== ARHGAP10 – Rho GTPase-activating protein 10 in Homo sapiens [A1A4S6] ==

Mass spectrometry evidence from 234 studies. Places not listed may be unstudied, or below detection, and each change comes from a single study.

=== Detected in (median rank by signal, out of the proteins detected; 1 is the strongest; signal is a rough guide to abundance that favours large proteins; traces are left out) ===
BT-20 cells | #760 of 8100 (1 study)
soleus muscle | #630 of 3600 (1 study)
urothelial cells (Homo sapiens with BK polyomavirus) | #1100 of 7500 (1 study)
urothelial cells | #1200 of 7500 (1 study)
renal proximal tubular epithelial cells | #1200 of 7500 (1 study)
THP-1 macrophages (Homo sapiens with Vaccinia virus) | #1200 of 7200 (1 study)
renal proximal tubular epithelial cells (Homo sapiens with BK polyomavirus) | #1200 of 7500 (1 study)
PANC-1 cells | #1300 of 7600 (2 studies)
blood platelets | #830 of 3200 (3 studies, 710 to 1200)
NCI-H1650 cells | #1000 of 3300 (1 study)
PLB-985 cells | #1500 of 5900 (1 study)
MRC-5 cells | #1600 of 5900 (1 study)
MRC-5 cells (Homo sapiens with Simian adenovirus Y25 with Severe acute respiratory syndrome coronavirus 2) | #1700 of 5900 (1 study)
K029A cells | #1800 of 6600 (1 study)
occipital artery | #1400 of 4200 (1 study)
OVCAR-8 cells | #1800 of 6600 (1 study)
temporal artery | #1400 of 4200 (1 study)
LM2 cells | #1900 of 7400 (1 study)
WM239A cells | #2100 of 7200 (1 study)
THP-1 macrophages | #1700 of 4900 (5 studies, 1200 to 3100)
platelets | #1500 of 3500 (5 studies, 650 to 1800)
monocyte-derived mature dendritic cells (Homo sapiens with Human alphaherpesvirus 1) | #1600 of 3900 (1 study)
HCT-15 cells | #1900 of 5400 (1 study)
mesenchymal stem cells | #2200 of 6900 (2 studies, 1100 to 3300)
monocyte-derived mature dendritic cells | #1700 of 3900 (1 study)
monocyte-derived dendritic cells | #1300 of 2100 (1 study)
D283 Med cells | #2700 of 9600 (1 study)
monocyte-derived mature dendritic cells (Homo sapiens with Human alphaherpesvirus 2) | #1700 of 3900 (1 study)
fibroblasts (Homo sapiens with Murine respirovirus) | #2400 of 7300 (1 study)
MDA-MB-231-LM2 cells | #2100 of 5600 (1 study)
HFFF-TERT fibroblasts (Homo sapiens with Human betaherpesvirus 5) | #2400 of 7000 (2 studies, 1700 to 3000)
T2 cells | #1900 of 4700 (1 study)
iPSC-derived macrophages | #2300 of 6100 (2 studies, 1800 to 2900)
mature monocyte-derived dendritic cells (Homo sapiens with human herpesvirus 1) | #1800 of 3800 (1 study)
mature monocyte-derived dendritic cells | #1800 of 3800 (1 study)
HFFF2 cells | #2400 of 6700 (1 study)
mature monocyte-derived dendritic cells (Homo sapiens with human herpesvirus 2) | #1900 of 3800 (1 study)
SUM159PT cells | #2500 of 6400 (2 studies, 2200 to 2800)
fibroblasts | #2600 of 7000 (4 studies, 1500 to 4400)
TIG-3 cells | #2600 of 6700 (1 study)
1BR3-hTERT cells | #2700 of 7400 (1 study)
thoracic aorta | #2600 of 6800 (1 study)
ARPE-19 cells | #2900 of 8300 (1 study)
BT-549 cells | #2800 of 7500 (1 study)
carotid atherosclerotic plaque | #2300 of 4400 (1 study)
heart left ventricle | #2800 of 6800 (2 studies, 2000 to 3700)
HFFF-TERT fibroblasts | #2900 of 6900 (2 studies, 2100 to 3700)
mesangial cells | #2900 of 6800 (1 study)
pericytes | #2800 of 6500 (1 study)
HFFF-TERT fibroblasts (Homo sapiens with Vaccinia virus) | #2900 of 6900 (2 studies, 2100 to 3800)
JJN-3 cells | #3300 of 8400 (1 study)
Panc 10.05 cells | #2700 of 5500 (1 study)
LNCaP AI cells | #3000 of 6700 (1 study)
esophagus | #2900 of 6000 (1 study)
cholangiocytes | #3200 of 7500 (1 study)
skin fibroblasts | #3200 of 7300 (2 studies, 2900 to 3400)
peripheral blood mononuclear cells | #3000 of 6500 (2 studies, 2000 to 3900)
proximal tubular epithelial cells | #3000 of 6400 (1 study)
foreskin fibroblasts | #3200 of 7200 (1 study)
OECM-1 cells | #3100 of 6700 (1 study)
testis | #2900 of 5700 (1 study)
left ventricle | #3000 of 6200 (3 studies, 3000 to 3400)
bone marrow mesenchymal stem cells | #3300 of 7100 (1 study)
lymphoma cell lines | #3800 of 9100 (1 study)
osteoblasts | #3300 of 7100 (1 study)
synovial membrane | #3300 of 7000 (1 study)
pericytes (Homo sapiens with Human immunodeficiency virus 1 with Severe acute respiratory syndrome coronavirus 2) | #3300 of 6500 (1 study)
right atrium | #2900 of 5200 (2 studies, 2500 to 3300)
SeAx cells | #2400 of 3500 (1 study)
kidney tubular epithelial cells | #3900 of 9200 (1 study)
hTERT RPE-1 cells | #3600 of 7800 (2 studies, 2700 to 4500)
N/TERT-1 keratinocytes | #3400 of 6900 (1 study)
monocyte-derived macrophages | #3100 of 5800 (2 studies, 2400 to 3900)
OE33 cells | #2500 of 3700 (1 study)
MM.1S cells | #3400 of 6800 (5 studies, 1200 to 3700)
meibomian gland carcinoma cells | #2600 of 3800 (1 study)
SK-BR-3 cells | #3200 of 5700 (2 studies, 2400 to 3900)
NCI-H1568 cells | #3600 of 7200 (1 study)
iPSC-derived astrocytes (Homo sapiens with JC polyomavirus) | #3700 of 7600 (1 study)
NCI-H929 cells | #3900 of 8500 (1 study)
tumor pericytes | #3200 of 5600 (1 study)
cultured breast cell line | #3600 of 6900 (1 study)
pericytes (Homo sapiens with Severe acute respiratory syndrome coronavirus 2) | #3500 of 6500 (1 study)
macrophages | #2700 of 3900 (1 study)
H441 cells | #3800 of 7700 (2 studies, 3300 to 4300)
TEX cells | #3600 of 6800 (1 study)
left atrium | #3200 of 5300 (1 study)
valve interstitial cells | #3800 of 7600 (1 study)
MCF-7 cells | #3900 of 7700 (10 studies, middle half 3700 to 4800)
U2OS cells | #3900 of 7700 (4 studies, 2900 to 6500)
A-498 cells | #3800 of 7400 (1 study)
osteosarcoma cells | #3800 of 7100 (1 study)
kidney tubulointerstitium | #3700 of 6800 (1 study)
giant cell tumor of bone cells | #3800 of 7000 (1 study)
organotypic epidermis | #3700 of 6700 (1 study)
Caco-2 cells (Homo sapiens with Severe acute respiratory syndrome coronavirus 2) | #3300 of 5200 (1 study)
myocardium | #3500 of 6000 (1 study)
HAP1 cells | #3800 of 6900 (4 studies, 2700 to 5900)
microglia | #3900 of 7200 (1 study)
SNU-C5 cells (Homo sapiens with Escherichia coli) | #4400 of 9100 (1 study)
dermal fibroblasts | #4000 of 7200 (2 studies, 3100 to 4800)
dermal microvascular endothelial cells | #3800 of 6500 (1 study)
BJ-5ta cells | #3800 of 6400 (1 study)
SNU-C5 cells | #4200 of 8000 (1 study)
embryoid bodies | #4100 of 7200 (1 study)
kidney tubules | #3400 of 5000 (1 study)
embryonic stem cells | #4600 of 9200 (2 studies, 2900 to 6400)
iPSC-derived midbrain progenitor cells | #3900 of 6700 (1 study)
BT-474 cells | #3800 of 6100 (3 studies, 2100 to 5900)
SW1990 cells | #4100 of 7000 (1 study)
MDA-MB-231 cells | #4200 of 7300 (8 studies, middle half 3600 to 5100)
HaCaT cells (Homo sapiens with Human alphaherpesvirus 1) | #4000 of 6600 (1 study)
fibroblasts (Homo sapiens with Human betaherpesvirus 5) | #4200 of 6900 (1 study)
KCNR cells | #4700 of 8700 (1 study)
GP2d cells | #4200 of 6700 (1 study)
SEM cells | #4600 of 8100 (1 study)
Hs 578T cells | #3800 of 5500 (1 study)
HCT116 cells | #4300 of 7100 (10 studies, middle half 3100 to 4600)
Flp-In 293 cells | #4500 of 7700 (1 study)
HFFF-TERT fibroblasts (Homo sapiens with human cytomegalovirus) | #3900 of 5800 (1 study)
MDA-MB-468 cells | #4700 of 8200 (2 studies, 3400 to 6000)
HCCLM3 cells | #4000 of 5800 (1 study)
LNCaP cells | #4900 of 8800 (1 study)
HFFF2 cells (Homo sapiens with Human betaherpesvirus 5) | #4300 of 6800 (1 study)
A549 cells (Homo sapiens with Influenza A virus) | #4800 of 8600 (1 study)
iPSC-derived astrocytes | #4300 of 6900 (2 studies, 4000 to 4700)
T47D cells | #4100 of 6200 (2 studies, 3500 to 4800)
HFF-1 cells | #4500 of 7200 (2 studies, 3700 to 5200)
LS180 cells | #5500 of 11000 (1 study)
HEK293 cells | #4900 of 8700 (3 studies, 3600 to 7100)
Jurkat cells | #4800 of 8100 (2 studies, 3700 to 5800)
blood outgrowth endothelial cells | #4900 of 8300 (1 study)
SH-SY5Y cells | #5200 of 9400 (3 studies, 5100 to 6500)
iPSC-derived cardiomyocytes | #5100 of 8800 (2 studies, 3200 to 7000)
SNU-423 cells | #4400 of 6600 (1 study)
head and neck squamous cell carcinoma tumor | #5200 of 9200 (1 study)
U-87 MG cells | #4800 of 7900 (2 studies, 4800 to 4900)
articular chondrocytes | #4600 of 7200 (1 study)
HUVEC | #4900 of 7900 (2 studies, 4200 to 5700)
HEK293T cells | #4900 of 7800 (5 studies, 4000 to 6900)
NALM-6 cells | #5000 of 8100 (1 study)
Mast97 cells | #5200 of 8700 (1 study)
A375 cells | #5400 of 9000 (1 study)
umbilical vein endothelial cells | #4600 of 6700 (1 study)
placenta barrier model | #4800 of 7000 (1 study)
SW480 cells | #5300 of 8500 (3 studies, 2600 to 6400)
iPSC-derived endothelial cells | #4700 of 6700 (1 study)
MEL202 R625G-DEG cells | #5100 of 7900 (1 study)
MCF10A cells | #4900 of 7200 (3 studies, 2500 to 6400)
lung endothelial cells | #5400 of 8500 (1 study)
cancer cell lines | #5000 of 7300 (1 study)
cultured cancer cells | #5300 of 8300 (1 study)
induced pluripotent stem cells | #5100 of 7700 (2 studies, 5000 to 5300)
T24 cells | #5200 of 7700 (2 studies, 3700 to 6600)
IMR-90 cells | #5100 of 7500 (1 study)
HEK293 Flp-In cells | #5400 of 8400 (1 study)
HaCaT cells | #5300 of 8100 (2 studies, 4000 to 6600)
A549 cells | #5200 of 7700 (2 studies, 5000 to 5500)
kidney endothelial cells | #5500 of 8500 (1 study)
liver endothelial cells | #5500 of 8400 (1 study)
MAST109 cells | #5600 of 8700 (1 study)
HT-1080 cells | #5600 of 8500 (2 studies, 5000 to 6100)
brain endothelial cells | #5700 of 8500 (1 study)
aortic endothelial cells | #5700 of 8600 (1 study)
colorectal tumor | #6200 of 10000 (1 study)
cardiac endothelial cells | #5700 of 8400 (1 study)
T-REx-293 cells | #5900 of 8900 (1 study)
1321N1 cells | #6600 of 11000 (1 study)
DLD-1 cells | #6200 of 9300 (2 studies, 5800 to 6600)
Merkel cell carcinoma xenograft tumor (Homo sapiens with Mus musculus) | #7000 of 11000 (1 study)
SK-MEL-28 cells | #7500 of 11000 (1 study)
Huh7 cells | #7600 of 11000 (1 study)

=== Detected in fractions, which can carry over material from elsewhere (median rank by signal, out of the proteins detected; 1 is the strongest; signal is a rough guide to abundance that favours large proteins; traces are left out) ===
fibroblasts, organelles (Homo sapiens with Murine respirovirus) | #1700 of 6700 (1 study)
fibroblasts, organelles | #1700 of 6700 (1 study)

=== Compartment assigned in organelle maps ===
cytosol, including cytoskeleton | HCC827 cells, U251 cells
cytosol | NCI-H2009 cells
nucleus (UniProt gives cytoplasm and perinuclear region) | CFBE41o- cells

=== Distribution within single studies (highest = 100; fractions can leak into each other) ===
autonomic ganglia cancer cell lines 100, pleura cancer cell lines 74, kidney cancer cell lines 52, thyroid cancer cells 49, down to bone cancer cell lines 21
BT-20 cells 100, HCC1419 cells 55, MCF7 cells 31, HCC38 cells 30, down to T47D cells 17
foreskin fibroblasts 100, embryoid bodies 51, induced pluripotent stem cells 32
COG-LL-356h cells 100, CCRF-SB cells 86, KARPAS-45 cells 61, SUP-B15 cells 59, down to DND-41 cells 14
SK-N-AS cells 100, CAL-33 cells 80, HEK293T cells 46, Jurkat cells 35
RPE1 cells 100, HCT116 cells 85, U2OS cells 49, HEK293T cells 42
Panc 10.05 cells 100, SW1990 cells 42, HPAC cells 20, AsPC-1 cells 11, down to PANC-1 cells 5
fractions of neural stem cells: nucleus 100, cytosol 47, whole 35

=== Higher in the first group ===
human ASC/TERT1 adipose-derived mesenchymal stem cells carrying an empty vector; osteogenic induction for 14 days vs growth medium (day 0), mock control cells: 1.7× (n=3)
human ASC/TERT1 adipose-derived mesenchymal stem cells carrying a control shRNA vector; osteogenic induction for 14 days vs growth medium (day 0), control shRNA cells: 1.5× (n=3)
primary B cells isolated from human peripheral blood and cultured; EBV infection (2 days) vs uninfected: 1.5× (n=3)
primary B cells isolated from human peripheral blood and cultured; EBV infection (4 days) vs uninfected: 2.4× (n=3)
primary B cells isolated from human peripheral blood and cultured; EBV infection (7 days) vs uninfected: 4.1× (n=3)
primary B cells isolated from human peripheral blood and cultured; EBV infection (14 days) vs uninfected: 7.9× (n=3)
primary B cells isolated from human peripheral blood and cultured; EBV infection (28 days) vs uninfected: 16× (n=3)
embryoid bodies differentiated from human hi12 iPSCs vs human hi12 induced pluripotent stem cells; embryoid bodies vs iPSCs: 1.6× (n=3)
embryoid bodies differentiated from human H9 embryonic stem cells vs human H9 embryonic stem cells; embryoid body differentiation vs undifferentiated stem cells: 1.5× (n=3)
embryoid bodies differentiated from human HS980 embryonic stem cells vs human HS980 embryonic stem cells; embryoid body differentiation vs undifferentiated stem cells: 1.5× (n=3)
FACS-sorted erythroid cells from in vitro differentiation of human CD34+ hematopoietic stem and progenitor cells; late basophilic stage vs proerythroblast/early basophilic stage: 5.3× (n=4)
human HT-1080 fibrosarcoma cells; elesclomol with CuCl2 vs vehicle (DMSO): 1.4× (n=3)
induced hepatocytes differentiated from human iPSCs in culture vs human induced pluripotent stem cells; induced hepatocytes vs iPSCs, both control: quantified only in iHep control (n=5)
H9 human embryonic stem cells differentiating into induced neurons by NGN2 induction; day 2 vs day 0 of neuronal differentiation: 2× (n=2)
H9 human embryonic stem cells differentiating into induced neurons by NGN2 induction; day 4 vs day 0 of neuronal differentiation: 2.4× (n=2)
H9 human embryonic stem cells differentiating into induced neurons by NGN2 induction; day 6 vs day 0 of neuronal differentiation: 2.1× (n=2)
H9 human embryonic stem cells differentiating into induced neurons by NGN2 induction; day 12 vs day 0 of neuronal differentiation: 1.6× (n=2)
human iPSC-derived cells carrying doxycycline-inducible NGN2, cultured feeder-free; day 7 of neuronal induction vs undifferentiated iPSCs: 2× (n=3)
human iPSC-derived cardiomyocytes; day 60 vs day 5 of maturation, cTnC D65A mutant: 7.6× (n=3)
human iPSC-derived endothelial cells vs human induced pluripotent stem cells; iPSC-derived endothelial cells (day 21) vs undifferentiated iPSCs: 2.8× (n=3)
human induced pluripotent stem cells differentiated into keratinocytes in culture; day 17 of differentiation vs day 0: 4.2× (n=5)
human KOLF2.1J iPSCs differentiated into neurons in culture; day 3 of neuronal differentiation vs undifferentiated iPSCs: 3.8× (n=5)
human KOLF2.1J iPSCs differentiated into neurons in culture; day 7 of neuronal differentiation vs undifferentiated iPSCs: 3.9× (n=5)
human KOLF2.1J iPSCs differentiated into neurons in culture; day 10 of neuronal differentiation vs undifferentiated iPSCs: 2.2× (n=5)
human Ff-I01 iPSCs differentiated into hepatocyte-like cells in 2D culture; day 4 of differentiation vs day 0 iPSCs: 1.9× (n=2)
human Ff-I01 iPSCs differentiated into hepatocyte-like cells in 2D culture; day 9 of differentiation vs day 0 iPSCs: 2.1× (n=3)
human Ff-I01 iPSCs differentiated into hepatocyte-like cells in 2D culture; day 11 of differentiation vs day 0 iPSCs: 3.1× (n=3)
human Ff-I01 iPSCs differentiated into hepatocyte-like cells in 2D culture; day 13 of differentiation vs day 0 iPSCs: 4.6× (n=3); this study has 2 more such comparisons
human LUHMES cells differentiated towards neurons in culture; day 15 of differentiation vs day 0, wild type: 2.1× (n=3)
human MCF7 breast cancer cells; long-term estrogen-deprived (LTED) vs parental, both serum-starved and unstimulated: 2.2× (n=3)
human MCF7 breast cancer cells; long-term estrogen-deprived (LTED) cells in their own estrogen-free medium vs parental cells in normal medium: 1.8× (n=3)
human MCF7 breast cancer cells; long-term estrogen deprivation vs parental regular medium: 2.4× (n=3)
human MO3.13 oligodendroglial cell line; PMA (96 h) vs untreated: 3× (n=3)
human MO3.13 oligodendroglial cell line; PMA vs untreated: 1.7× (n=3)
primary human myotubes differentiated in culture from skeletal muscle myoblasts in serum-free medium; day 10 vs day 1 of differentiation, without IGF1: 1.7× (n=4)
primary human myotubes differentiated in culture from skeletal muscle myoblasts in serum-free medium; day 10 vs day 1 of differentiation, with IGF1: 2.4× (n=4)
PMA-differentiated human THP-1 macrophages vs human THP-1 cells; PMA-differentiated M0 macrophages vs undifferentiated THP-1 monocytes: quantified only in M0 (n=3)
human WI-38 fibroblast cells; aging vs control: 1.6×

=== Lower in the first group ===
human 22Rv1 prostate cancer cells vs human RWPE-1 benign prostate epithelial cells; 22Rv1 prostate cancer cells vs benign RWPE-1 cells, both in MEM: quantified only in RWPE-1 MEM (n=3)
human A375 melanoma cells; gemcitabine (20 nM, 24 h) vs untreated: 1.7× (n=3)
adrenal gland tissue from children; adrenocortical tumour vs normal adrenal tissue: 2.7× (n=32)
human HCC827 lung adenocarcinoma cells; gefitinib-resistant HCC827/GR vs parental HCC827: 1.9× (n=3)
human hiPSC-derived Ngn2-induced neurons vs human hiPSCs; Ngn2-induced neurons (18 days) vs hiPSCs: 9.6× (n=2)
human induced pluripotent stem cells 201B7 vs human dermal fibroblasts HDF1388 in culture; iPSC 201B7 vs parental dermal fibroblasts: 7.2× (n=3)
human LNCaP prostate cancer cells vs human RWPE-1 benign prostate epithelial cells; LNCaP prostate cancer cells vs benign RWPE-1 cells, both in MEM: 2.1× (n=3)
early-stage non-small cell lung cancer tumours; large cell neuroendocrine carcinoma vs adenocarcinoma: 1.4× (n=10)
human MDA-MB-231 triple-negative breast cancer cells; radioresistant vs parental (radiosensitive): 3× (n=3)
monocyte-derived myeloid cells from healthy human blood donors; CAF-induced MDSC vs immature dendritic cells: 1.7× (n=3)
human PC3 prostate cancer cells vs human RWPE-1 benign prostate epithelial cells; PC3 prostate cancer cells vs benign RWPE-1 cells, both in MEM: quantified only in RWPE-1 MEM (n=3)
human ReNcell neural stem cells differentiated into neurons; day 8 vs day 0 of neuronal induction, 2D culture: 1.3× (n=2)
human ReNcell neural stem cells differentiated into neurons; day 18 vs day 0 of neuronal induction, 2D culture: 1.7× (n=2)
human SEM B-cell acute lymphoblastic leukemia cells carrying an auxin-inducible degron on CTCF; CTCF degradation by IAA (24 h) vs untreated: 1.3× (n=3)
human SEM B-cell acute lymphoblastic leukemia cells carrying an auxin-inducible degron on CTCF; CTCF degradation by IAA (48 h) vs untreated: 1.6× (n=3)
in vitro differentiated human SGBS adipocytes; rosiglitazone vs DMSO (8 days): 1.6× (n=3)
in vitro differentiated human SGBS adipocytes; 10 µM TBBPS vs DMSO (8 days): 1.5× (n=4)
human SH-SY5Y neuroblastoma cells; differentiation for 10 days vs undifferentiated, wild type: 1.5× (n=3)

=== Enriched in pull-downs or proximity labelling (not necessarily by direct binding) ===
endogenous immunoprecipitations from human HEK293T cells; SETD1A IP vs IgG control IP: quantified only in SETD1A IP (n=3)
streptavidin pull-downs of biotinylated proteins from human MRC-5/hTERT lung fibroblasts expressing TurboID fusions; IRF9-TurboID vs TurboID-GFP, both with IFN-α2 for 20 min: 89× (n=3)
streptavidin pull-downs of biotinylated proteins from human U87-MG cells expressing doxycycline-induced MX2 constructs with TurboID; MX2-TurboID fusion vs TurboID released from MX2 (T2A control), both infected with HSV-1: quantified only in MX2 HSV-1 (n=4)

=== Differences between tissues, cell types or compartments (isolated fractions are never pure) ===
cortical brain tissue of healthy adult humans; isolated cerebral vessels vs bulk cortical tissue: 4.6× higher (n=4)
Homo sapiens; fibroblasts vs iPSCs: 2.5× higher (n=3)
human neural stem cells; nucleus vs whole cell input: 2.7× higher (n=4)
human neural stem cells; nucleus vs cytosol: 2.1× higher (n=4)

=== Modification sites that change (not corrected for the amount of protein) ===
S591 phosphorylation (A1A4S6): human HaCaT cells; 10% serum (10 min) vs untreated: 1.5× lower (n=4)
S591 phosphorylation (A1A4S6): human retinal pigment epithelial cells; okadaic acid vs untreated: 1.3× lower (n=3)
S591 phosphorylation (A1A4S6): human RPE-1 retinal pigment epithelial cells; DYRK1A(WT)-SFB overexpression vs parental: 1.4× higher (n=4)
S591 phosphorylation (A1A4S6): human RPE-1 retinal pigment epithelial cells; kinase-dead DYRK1A(K188R)-SFB vs wild-type DYRK1A-SFB overexpression: 1.5× lower (n=4)
S591 phosphorylation (A1A4S6): differentiated human SGBS adipocytes at day 12 vs human SGBS preadipocytes; differentiated adipocytes (solvent) vs preadipocytes: 6.1× higher (n=4)
S600 phosphorylation (A1A4S6): human ML-1 cells; 10% serum (10 min) vs untreated: 5× lower (n=4)
S643 phosphorylation (A1A4S6): human BT-474 cells; 10% serum (10 min) vs untreated: 130× higher (n=4)
S643 phosphorylation (A1A4S6): human cardiac myocytes (HCM) in culture; 10% serum (10 min) vs untreated: 1.5× higher (n=4)
S645 phosphorylation (A1A4S6): human HaCaT cells; 10% serum (10 min) vs untreated: 22× higher (n=4)
S645 phosphorylation (A1A4S6): human ML-1 cells; 10% serum (10 min) vs untreated: 3.6× higher (n=4)